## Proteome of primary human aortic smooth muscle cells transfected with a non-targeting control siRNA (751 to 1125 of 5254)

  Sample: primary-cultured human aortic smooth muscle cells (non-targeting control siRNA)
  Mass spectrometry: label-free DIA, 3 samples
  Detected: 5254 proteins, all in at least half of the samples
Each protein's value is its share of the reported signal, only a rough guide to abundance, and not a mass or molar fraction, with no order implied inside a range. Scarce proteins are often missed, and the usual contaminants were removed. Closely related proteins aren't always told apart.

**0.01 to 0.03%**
gene,accession,name
AARS1,P49588,"Alanine--tRNA ligase, cytoplasmic"
ACAA1,P09110,"3-ketoacyl-CoA thiolase, peroxisomal"
ACADVL,P49748,"Very long-chain specific acyl-CoA dehydrogenase, mitochondrial"
ACAT1,P24752,"Acetyl-CoA acetyltransferase, mitochondrial"
ACO1,P21399,Cytoplasmic aconitate hydratase
ACO2,Q99798,"Aconitate hydratase, mitochondrial"
ACSL3,O95573,Fatty acid CoA ligase Acsl3
ADISSP,Q9GZN8,Adipose-secreted signaling protein
AFG3L2,Q9Y4W6,Mitochondrial inner membrane m-AAA protease component AFG3L2
AHSA1,O95433,Activator of 90 kDa heat shock protein ATPase homolog 1
AK2,P54819,"Adenylate kinase 2, mitochondrial"
AKR1A1,P14550,Aldo-keto reductase family 1 member A1
ALDH1L2,Q3SY69,Mitochondrial 10-formyltetrahydrofolate dehydrogenase
ALDH7A1,P49419,Alpha-aminoadipic semialdehyde dehydrogenase
ALDH9A1,P49189,4-trimethylaminobutyraldehyde dehydrogenase
ANGPTL1,O95841,Angiopoietin-related protein 1
AP4E1,Q9UPM8,AP-4 complex subunit epsilon-1
API5,Q9BZZ5,Apoptosis inhibitor 5
APMAP,Q9HDC9,Adipocyte plasma membrane-associated protein
ARF4,P18085,ADP-ribosylation factor 4
ARHGAP18,Q8N392,Rho GTPase-activating protein 18
ARHGEF1,Q92888,Rho guanine nucleotide exchange factor 1
ARL8B,Q9NVJ2,ADP-ribosylation factor-like protein 8B
ASPH,Q12797,Aspartyl/asparaginyl beta-hydroxylase
ATOX1,O00244,Copper transport protein ATOX1
ATP2B4,P23634,Plasma membrane calcium-transporting ATPase 4
ATP5F1D,P30049,"ATP synthase F(1) complex subunit delta, mitochondrial"
ATP5PD,O75947,"ATP synthase peripheral stalk subunit d, mitochondrial"
ATP5PF,P18859,"ATP synthase peripheral stalk subunit F6, mitochondrial"
ATP5PO,P48047,"ATP synthase peripheral stalk subunit OSCP, mitochondrial"
ATP6V0D1,P61421,V-type proton ATPase subunit d 1
ATXN2L,Q8WWM7,Ataxin-2-like protein
BAG2,O95816,BAG family molecular chaperone regulator 2
BAG3,O95817,BAG family molecular chaperone regulator 3
BAX,Q07812,Apoptosis regulator BAX
BCAT1,P54687,"Branched-chain-amino-acid aminotransferase, cytosolic"
BIN1,O00499,Myc box-dependent-interacting protein 1
BOLA2,Q9H3K6,BolA-like protein 2
C11orf68,Q9H3H3,UPF0696 protein C11orf68
C1orf198,Q9H425,Uncharacterized protein C1orf198
C1QBP,Q07021,"Complement component 1 Q subcomponent-binding protein, mitochondrial"
CAPRIN1,Q14444,Caprin-1
CARHSP1,Q9Y2V2,Calcium-regulated heat-stable protein 1
CASP3,P42574,Caspase-3
CAVIN3,Q969G5,Caveolae-associated protein 3
CBR1,P16152,Carbonyl reductase [NADPH] 1
CCDC124,Q96CT7,Coiled-coil domain-containing protein 124
CD44,P16070,CD44 antigen
CD63,P08962,CD63 antigen
CEP170,Q5SW79,Centrosomal protein of 170 kDa
CHMP1A,Q9HD42,Charged multivesicular body protein 1a
CHMP2A,O43633,Charged multivesicular body protein 2a
CIAO1,O76071,Probable cytosolic iron-sulfur protein assembly protein CIAO1
CKB,P12277,Creatine kinase B-type
CLIP1,P30622,CAP-Gly domain-containing linker protein 1
COMT,P21964,Catechol O-methyltransferase
COPS4,Q9BT78,COP9 signalosome complex subunit 4
COPS7A,Q9UBW8,COP9 signalosome complex subunit 7a
CORO1B,Q9BR76,Coronin-1B
COX5A,P20674,"Cytochrome c oxidase subunit 5A, mitochondrial"
CPNE1,Q99829,Copine-1
CPNE3,O75131,Copine-3
CPOX,P36551,"Oxygen-dependent coproporphyrinogen-III oxidase, mitochondrial"
CRIP1,P50238,Cysteine-rich protein 1
CSPG4,Q6UVK1,Chondroitin sulfate proteoglycan 4
CSRP1,P21291,Cysteine and glycine-rich protein 1
CTPS1,P17812,CTP synthase 1
CYC1,P08574,"Cytochrome c1, heme protein, mitochondrial"
CZIB,Q9NWV4,CXXC motif containing zinc binding protein
DARS1,P14868,"Aspartate--tRNA ligase, cytoplasmic"
DAZAP1,Q96EP5,DAZ-associated protein 1
DBNL,Q9UJU6,Drebrin-like protein
DCTN1,Q14203,Dynactin subunit 1
DDTL,A6NHG4,D-dopachrome decarboxylase-like protein
DDX17,Q92841,Probable ATP-dependent RNA helicase DDX17
DECR1,Q16698,"2,4-dienoyl-CoA reductase [(3E)-enoyl-CoA-producing], mitochondrial"
DEK,P35659,Protein DEK
DENR,O43583,Density-regulated protein
DNAJA2,O60884,DnaJ homolog subfamily A member 2
DNAJB4,Q9UDY4,DnaJ homolog subfamily B member 4
DNAJC3,Q13217,DnaJ homolog subfamily C member 3
DNM1L,O00429,Dynamin-1-like protein
DTYMK,P23919,Thymidylate kinase
DUT,P33316,"Deoxyuridine 5'-triphosphate nucleotidohydrolase, mitochondrial"
DYNC1I2,Q13409,Cytoplasmic dynein 1 intermediate chain 2
DYNC1LI1,Q9Y6G9,Cytoplasmic dynein 1 light intermediate chain 1
EBNA1BP2,Q99848,Probable rRNA-processing protein EBP2
ECE1,P42892,Endothelin-converting enzyme 1
EDIL3,O43854,EGF-like repeat and discoidin I-like domain-containing protein 3
EEA1,Q15075,Early endosome antigen 1
EEF1A2,Q05639,Elongation factor 1-alpha 2
EFTUD2,Q15029,116 kDa U5 small nuclear ribonucleoprotein component
EIF2S3,P41091,Eukaryotic translation initiation factor 2 subunit 3
EIF2S3B,Q2VIR3,Eukaryotic translation initiation factor 2 subunit 3B
EIF3G,O75821,Eukaryotic translation initiation factor 3 subunit G
EIF3I,Q13347,Eukaryotic translation initiation factor 3 subunit I
EIF3L,Q9Y262,Eukaryotic translation initiation factor 3 subunit L
EIF5,P55010,Eukaryotic translation initiation factor 5
ELOB,Q15370,Elongin-B
ENAH,Q8N8S7,Protein enabled homolog
ENDOD1,O94919,Endonuclease domain-containing 1 protein
ERGIC1,Q969X5,Endoplasmic reticulum-Golgi intermediate compartment protein 1
ERMN,Q8TAM6,Ermin
ERO1A,Q96HE7,ERO1-like protein alpha
ETF1,P62495,Eukaryotic peptide chain release factor subunit 1
ETHE1,O95571,"Persulfide dioxygenase ETHE1, mitochondrial"
EWSR1,Q01844,RNA-binding protein EWS
FAM114A1,Q8IWE2,Protein NOXP20
FAM120A,Q9NZB2,Constitutive coactivator of PPAR-gamma-like protein 1
FBLIM1,Q8WUP2,Filamin-binding LIM protein 1
FDX1,P10109,"Adrenodoxin, mitochondrial"
FHL3,Q13643,Four and a half LIM domains protein 3
FKBP11,Q9NYL4,Peptidyl-prolyl cis-trans isomerase FKBP11
FKBP2,P26885,Peptidyl-prolyl cis-trans isomerase FKBP2
FKBP4,Q02790,Peptidyl-prolyl cis-trans isomerase FKBP4
FKBP9P1,Q75LS8,Putative FK506-binding protein 9-like protein
FLOT1,O75955,Flotillin-1
FNDC3B,Q53EP0,Fibronectin type III domain-containing protein 3B
FNTA,P49354,Protein farnesyltransferase/geranylgeranyltransferase type-1 subunit alpha
FUBP3,Q96I24,Far upstream element-binding protein 3
GALNT2,Q10471,Polypeptide N-acetylgalactosaminyltransferase 2
GCN1,Q92616,Stalled ribosome sensor GCN1
GFPT1,Q06210,Glutamine--fructose-6-phosphate aminotransferase [isomerizing] 1
GIPC1,O14908,PDZ domain-containing protein GIPC1
GMPS,P49915,GMP synthase [glutamine-hydrolyzing]
GNAS,Q5JWF2,Guanine nucleotide-binding protein G(s) subunit alpha isoforms XLas
GPX8,Q8TED1,Probable glutathione peroxidase 8
GRB2,P62993,Growth factor receptor-bound protein 2
GSPT1,P15170,Eukaryotic peptide chain release factor GTP-binding subunit ERF3A
GSPT2,Q8IYD1,Eukaryotic peptide chain release factor GTP-binding subunit ERF3B
H2AC21,Q8IUE6,Histone H2A type 2-B
HCFC1,P51610,Host cell factor 1
HDGF,P51858,Hepatoma-derived growth factor
HDGFL2,Q7Z4V5,Hepatoma-derived growth factor-related protein 2
HINT1,P49773,Adenosine 5'-monophosphoramidase HINT1
HK1,P19367,Hexokinase-1
HM13,Q8TCT9,Signal peptide peptidase
HMGB2,P26583,High mobility group protein B2
HMGB3,O15347,High mobility group protein B3
HNRNPDL,O14979,Heterogeneous nuclear ribonucleoprotein D-like
HNRNPH3,P31942,Heterogeneous nuclear ribonucleoprotein H3
HOOK3,Q86VS8,Protein Hook homolog 3
HSD17B10,Q99714,3-hydroxyacyl-CoA dehydrogenase type-2
HSP90AA2P,Q14568,Heat shock protein HSP 90-alpha A2
HSPH1,Q92598,Heat shock protein 105 kDa
IARS1,P41252,"Isoleucine--tRNA ligase, cytoplasmic"
IARS2,Q9NSE4,"Isoleucine--tRNA ligase, mitochondrial"
IKBIP,Q70UQ0,Inhibitor of nuclear factor kappa-B kinase-interacting protein
ISCU,Q9H1K1,Iron-sulfur cluster assembly enzyme ISCU
ITGA3,P26006,Integrin alpha-3
ITGAV,P06756,Integrin alpha-V
JPT1,Q9UK76,Jupiter microtubule associated homolog 1
KHDRBS1,Q07666,"KH domain-containing, RNA-binding, signal transduction-associated protein 1"
KIRREL1,Q96J84,Kin of IRRE-like protein 1
KPNA2,P52292,Importin subunit alpha-1
KPNA4,O00629,Importin subunit alpha-3
KPNB1,Q14974,Importin subunit beta-1
KTN1,Q86UP2,Kinectin
KYAT3,Q6YP21,Kynurenine--oxoglutarate transaminase 3
LAMC1,P11047,Laminin subunit gamma-1
LARP1,Q6PKG0,La-related protein 1
LRCH4,O75427,Leucine-rich repeat and calponin homology domain-containing protein 4
LRRC47,Q8N1G4,Leucine-rich repeat-containing protein 47
LSM3,P62310,U6 snRNA-associated Sm-like protein LSm3
MAGOH,P61326,Protein mago nashi homolog
MANF,P55145,Mesencephalic astrocyte-derived neurotrophic factor
MARCKS,P29966,Myristoylated alanine-rich C-kinase substrate
MAT1A,Q00266,S-adenosylmethionine synthase isoform type-1
MATR3,P43243,Matrin-3
MAVS,Q7Z434,Mitochondrial antiviral-signaling protein
MCM3,P25205,DNA replication licensing factor MCM3
MED4,Q9NPJ6,Mediator of RNA polymerase II transcription subunit 4
MIEN1,Q9BRT3,Migration and invasion enhancer 1
MRPL14,Q6P1L8,Large ribosomal subunit protein uL14m
MRPL17,Q9NRX2,Large ribosomal subunit protein bL17m
MRPS15,P82914,Small ribosomal subunit protein uS15m
MRPS22,P82650,Small ribosomal subunit protein mS22
MTPN,P58546,Myotrophin
MYH10,P35580,Myosin-10
MYL1,P05976,"Myosin light chain 1/3, skeletal muscle isoform"
MYL3,P08590,Myosin light chain 3
MYO1C,O00159,Unconventional myosin-Ic
NAGK,Q9UJ70,N-acetyl-D-glucosamine kinase
NASP,P49321,Nuclear autoantigenic sperm protein
NCEH1,Q6PIU2,Neutral cholesterol ester hydrolase 1
NDRG1,Q92597,Protein NDRG1
NDUFA5,Q16718,NADH dehydrogenase [ubiquinone] 1 alpha subcomplex subunit 5
NDUFAB1,O14561,"Acyl carrier protein, mitochondrial"
NDUFAF2,Q8N183,NADH dehydrogenase [ubiquinone] 1 alpha subcomplex assembly factor 2
NDUFB8,O95169,"NADH dehydrogenase [ubiquinone] 1 beta subcomplex subunit 8, mitochondrial"
NDUFS3,O75489,"NADH dehydrogenase [ubiquinone] iron-sulfur protein 3, mitochondrial"
NENF,Q9UMX5,Neudesin
NHERF1,O14745,Na(+)/H(+) exchange regulatory cofactor NHE-RF1
NHSL1,Q5SYE7,NHS-like protein 1
NOP16,Q9Y3C1,Nucleolar protein 16
NOP58,Q9Y2X3,Nucleolar protein 58
NPC2,P61916,NPC intracellular cholesterol transporter 2
NSFL1C,Q9UNZ2,NSFL1 cofactor p47
NUBP1,P53384,Cytosolic Fe-S cluster assembly factor NUBP1
NUDC,Q9Y266,Nuclear migration protein nudC
NUDT5,Q9UKK9,ADP-sugar pyrophosphatase
NUMA1,Q14980,Nuclear mitotic apparatus protein 1
OGDHL,Q9ULD0,"2-oxoglutarate dehydrogenase-like, mitochondrial"
OLA1,Q9NTK5,Obg-like ATPase 1
PAFAH1B1,P43034,Platelet-activating factor acetylhydrolase IB subunit beta
PAFAH1B2,P68402,Platelet-activating factor acetylhydrolase IB subunit alpha2
PAK3,O75914,Serine/threonine-protein kinase PAK 3
PALM2AKAP2,Q9Y2D5,PALM2-AKAP2 fusion protein
PCMT1,P22061,Protein-L-isoaspartate(D-aspartate) O-methyltransferase
PCNP,Q8WW12,PEST proteolytic signal-containing nuclear protein
PCYOX1,Q9UHG3,Prenylcysteine oxidase 1
PDAP1,Q13442,28 kDa heat- and acid-stable phosphoprotein
PDLIM1,O00151,PDZ and LIM domain protein 1
PDLIM2,Q96JY6,PDZ and LIM domain protein 2
PDXK,O00764,Pyridoxal kinase
PEA15,Q15121,Astrocytic phosphoprotein PEA-15
PEX19,P40855,Peroxisomal biogenesis factor 19
PFDN4,Q9NQP4,Prefoldin subunit 4
PFDN6,O15212,Prefoldin subunit 6
PFN2,P35080,Profilin-2
PGP,A6NDG6,Glycerol-3-phosphate phosphatase
PHF5A,Q7RTV0,PHD finger-like domain-containing protein 5A
PIGO,Q8TEQ8,"GPI ethanolamine phosphate transferase 3, catalytic subunit"
PIN1,Q13526,Peptidyl-prolyl cis-trans isomerase NIMA-interacting 1
PLOD2,O00469,"Procollagen-lysine,2-oxoglutarate 5-dioxygenase 2"
PMPCB,O75439,Mitochondrial-processing peptidase subunit beta
PNMA2,Q9UL42,Paraneoplastic antigen Ma2
POLR2E,P19388,"DNA-directed RNA polymerases I, II, and III subunit RPABC1"
PPIH,O43447,Peptidyl-prolyl cis-trans isomerase H
PPP1CA,P62136,Serine/threonine-protein phosphatase PP1-alpha catalytic subunit
PPP1CB,P62140,Serine/threonine-protein phosphatase PP1-beta catalytic subunit
PPP1R12A,O14974,Protein phosphatase 1 regulatory subunit 12A
PPP1R18,Q6NYC8,Phostensin
PPP1R7,Q15435,Protein phosphatase 1 regulatory subunit 7
PPP2CA,P67775,Serine/threonine-protein phosphatase 2A catalytic subunit alpha isoform
PPP2CB,P62714,Serine/threonine-protein phosphatase 2A catalytic subunit beta isoform
PRAF2,O60831,PRA1 family protein 2
PRDX4,Q13162,Peroxiredoxin-4
PREP,P48147,Prolyl endopeptidase
PRKAR1A,P10644,cAMP-dependent protein kinase type I-alpha regulatory subunit
PRRC2C,Q9Y520,Protein PRRC2C
PSMA3,P25788,Proteasome subunit alpha type-3
PSMA5,P28066,Proteasome subunit alpha type-5
PSMA6,P60900,Proteasome subunit alpha type-6
PSMB4,P28070,Proteasome subunit beta type-4
PSMB6,P28072,Proteasome subunit beta type-6
PSMC5,P62195,26S proteasome regulatory subunit 8
PSMC6,P62333,26S proteasome regulatory subunit 10B
PSMD2,Q13200,26S proteasome non-ATPase regulatory subunit 2
PSMD6,Q15008,26S proteasome non-ATPase regulatory subunit 6
PSMD7,P51665,26S proteasome non-ATPase regulatory subunit 7
PSMD9,O00233,26S proteasome non-ATPase regulatory subunit 9
PSMF1,Q92530,Proteasome inhibitor PI31 subunit
PTPA,Q15257,Serine/threonine-protein phosphatase 2A activator
PUF60,Q9UHX1,Poly(U)-binding-splicing factor PUF60
PXN,P49023,Paxillin
Q56UQ5,Q56UQ5,TPT1-like protein
QKI,Q96PU8,KH domain-containing RNA-binding protein QKI
RAB11A,P62491,Ras-related protein Rab-11A
RAB11B,Q15907,Ras-related protein Rab-11B
RAB5A,P20339,Ras-related protein Rab-5A
RAB6A,P20340,Ras-related protein Rab-6A
RABL6,Q3YEC7,Rab-like protein 6
RAC1,P63000,Ras-related C3 botulinum toxin substrate 1
RALY,Q9UKM9,RNA-binding protein Raly
RARS1,P54136,"Arginine--tRNA ligase, cytoplasmic"
RBM3,P98179,RNA-binding protein 3
RBM4B,Q9BQ04,RNA-binding protein 4B
RBMS1,P29558,"RNA-binding motif, single-stranded-interacting protein 1"
RBMS2,Q15434,"RNA-binding motif, single-stranded-interacting protein 2"
RBMX,P38159,"RNA-binding motif protein, X chromosome"
RCC1,P18754,Regulator of chromosome condensation
RELA,Q04206,Transcription factor p65
RGPD1,P0DJD0,RANBP2-like and GRIP domain-containing protein 1
RGPD3,A6NKT7,RanBP2-like and GRIP domain-containing protein 3
RGPD4,Q7Z3J3,RanBP2-like and GRIP domain-containing protein 4
RGPD5,Q99666,RANBP2-like and GRIP domain-containing protein 5/6
RHOA,P61586,Transforming protein RhoA
RNF181,Q9P0P0,E3 ubiquitin-protein ligase RNF181
RPL18A,Q02543,Large ribosomal subunit protein eL20
RPL26,P61254,Large ribosomal subunit protein uL24
RPL29,P47914,Large ribosomal subunit protein eL29
RPS10,P46783,Small ribosomal subunit protein eS10
RPS24,P62847,Small ribosomal subunit protein eS24
RPS27,P42677,Small ribosomal subunit protein eS27
RSU1,Q15404,Ras suppressor protein 1
RTL6,Q6ICC9,Retrotransposon Gag-like protein 6
RUVBL1,Q9Y265,RuvB-like 1
SAP18,O00422,Histone deacetylase complex subunit SAP18
SAR1A,Q9NR31,Small COPII coat GTPase SAR1A
SCP2,P22307,Sterol carrier protein 2
SCRIB,Q14160,Protein scribble homolog
SCRN1,Q12765,Secernin-1
SEC13,P55735,Protein SEC13 homolog
SF1,Q15637,Splicing factor 1
SF3A2,Q15428,Splicing factor 3A subunit 2
SF3B3,Q15393,Splicing factor 3B subunit 3
SFXN1,Q9H9B4,Sideroflexin-1
SGTA,O43765,Small glutamine-rich tetratricopeptide repeat-containing protein alpha
SHC1,P29353,SHC-transforming protein 1
SKIC8,Q9GZS3,Superkiller complex protein 8
SLC1A5,Q15758,Neutral amino acid transporter B(0)
SLC25A24,Q6NUK1,Mitochondrial adenyl nucleotide antiporter SLC25A24
SLC3A2,P08195,Amino acid transporter heavy chain SLC3A2
SLIRP,Q9GZT3,"SRA stem-loop-interacting RNA-binding protein, mitochondrial"
SLK,Q9H2G2,STE20-like serine/threonine-protein kinase
SMAD2,Q15796,Mothers against decapentaplegic homolog 2
SMAD9,O15198,Mothers against decapentaplegic homolog 9
SNRPA1,P09661,U2 small nuclear ribonucleoprotein A'
SNRPB,P14678,Small nuclear ribonucleoprotein-associated proteins B and B'
SNRPD2,P62316,Small nuclear ribonucleoprotein Sm D2
SNRPN,P63162,Small nuclear ribonucleoprotein-associated protein N
SNW1,Q13573,SNW domain-containing protein 1
SNX12,Q9UMY4,Sorting nexin-12
SNX6,Q9UNH7,Sorting nexin-6
SOD1,P00441,Superoxide dismutase [Cu-Zn]
SON,P18583,Protein SON
SORBS3,O60504,Vinexin
SPCS2,Q15005,Signal peptidase complex subunit 2
SPTB,P11277,"Spectrin beta chain, erythrocytic"
SRI,P30626,Sorcin
SRM,P19623,Spermidine synthase
SRP68,Q9UHB9,Signal recognition particle subunit SRP68
SRSF10,O75494,Serine/arginine-rich splicing factor 10
SRSF11,Q05519,Serine/arginine-rich splicing factor 11
SRSF6,Q13247,Serine/arginine-rich splicing factor 6
SRSF7,Q16629,Serine/arginine-rich splicing factor 7
SSR3,Q9UNL2,Translocon-associated protein subunit gamma
STRAP,Q9Y3F4,Serine-threonine kinase receptor-associated protein
STT3B,Q8TCJ2,Dolichyl-diphosphooligosaccharide--protein glycosyltransferase subunit STT3B
STX7,O15400,Syntaxin-7
SUGT1,Q9Y2Z0,Protein SGT1 homolog
SUMF2,Q8NBJ7,Inactive C-alpha-formylglycine-generating enzyme 2
SVIL,O95425,Supervillin
SYAP1,Q96A49,Synapse-associated protein 1
TARDBP,Q13148,TAR DNA-binding protein 43
TBCB,Q99426,Tubulin-folding cofactor B
TCEA1,P23193,Transcription elongation factor A protein 1
TCEAL3,Q969E4,Transcription elongation factor A protein-like 3
TCEAL4,Q96EI5,Transcription elongation factor A protein-like 4
TCEAL5,Q5H9L2,Transcription elongation factor A protein-like 5
TCEAL6,Q6IPX3,Transcription elongation factor A protein-like 6
TIMP1,P01033,Metalloproteinase inhibitor 1
TJP1,Q07157,Tight junction protein 1
TM9SF3,Q9HD45,Transmembrane 9 superfamily member 3
TMED10,P49755,Transmembrane emp24 domain-containing protein 10
TNS1,Q9HBL0,Tensin-1
TOM1L2,Q6ZVM7,TOM1-like protein 2
TOMM34,Q15785,Mitochondrial import receptor subunit TOM34
TPM1,P09493,Tropomyosin alpha-1 chain
TPM2,P07951,Tropomyosin beta chain
TPP2,P29144,Tripeptidyl-peptidase 2
TRIM25,Q14258,E3 ubiquitin/ISG15 ligase TRIM25
TST,Q16762,Thiosulfate sulfurtransferase
TWF1,Q12792,Twinfilin-1
U2AF2,P26368,Splicing factor U2AF 65 kDa subunit
UACA,Q9BZF9,Uveal autoantigen with coiled-coil domains and ankyrin repeats
UAP1,Q16222,UDP-N-acetylhexosamine pyrophosphorylase
UBA52,P62987,Ubiquitin-ribosomal protein eL40 fusion protein
UBFD1,O14562,Ubiquitin domain-containing protein UBFD1
UBLCP1,Q8WVY7,Ubiquitin-like domain-containing CTD phosphatase 1
UBTF,P17480,Nucleolar transcription factor 1
UFC1,Q9Y3C8,Ubiquitin-fold modifier-conjugating enzyme 1
UPF1,Q92900,Regulator of nonsense transcripts 1
UQCRC1,P31930,"Cytochrome b-c1 complex subunit 1, mitochondrial"
UQCRFS1,P47985,"Cytochrome b-c1 complex subunit Rieske, mitochondrial"
UQCRFS1P1,P0C7P4,Putative cytochrome b-c1 complex subunit Rieske-like protein 1
UQCRH,P07919,"Cytochrome b-c1 complex subunit 6, mitochondrial"
USP5,P45974,Ubiquitin carboxyl-terminal hydrolase 5
VASP,P50552,Vasodilator-stimulated phosphoprotein
WDR77,Q9BQA1,Methylosome protein WDR77
XRN2,Q9H0D6,5'-3' exoribonuclease 2
YTHDF3,Q7Z739,YTH domain-containing family protein 3
YWHAG,P61981,14-3-3 protein gamma
ZMPSTE24,O75844,CAAX prenyl protease 1 homolog